Title: Long-chain-fatty-acid--CoA ligase (ACSL1) in Drosophila melanogaster [Q9VVT8]

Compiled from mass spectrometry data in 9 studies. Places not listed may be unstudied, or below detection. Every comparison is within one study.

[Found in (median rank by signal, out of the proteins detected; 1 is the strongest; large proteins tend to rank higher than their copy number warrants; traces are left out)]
- flight muscle — rank 400 of 2200 (1 study)
- head — rank 760 of 5100 (2 studies, 400 to 1100)
- whole body — rank 700 of 4300 (2 studies, 490 to 910)
- female reproductive tract — rank 460 of 1700 (1 study)
- prepupa — rank 2500 of 6900 (1 study)

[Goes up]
- POLγ exonuclease-deficient mtDNA mutator vs tamas wild-type control — fat body of third instar Drosophila melanogaster larvae — 1.7x (n=4)

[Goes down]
- P. entomophila infection (16 h) vs uninfected — dissected guts of adult female Drosophila melanogaster — 1.7x (n=5)

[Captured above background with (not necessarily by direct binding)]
- detour:GFP pull-down vs GFP alone — anti-GFP pull-downs from Drosophila S2 cells vs anti-GFP pull-downs from Drosophila S2 cells expressing GFP — 6.5x (n=3)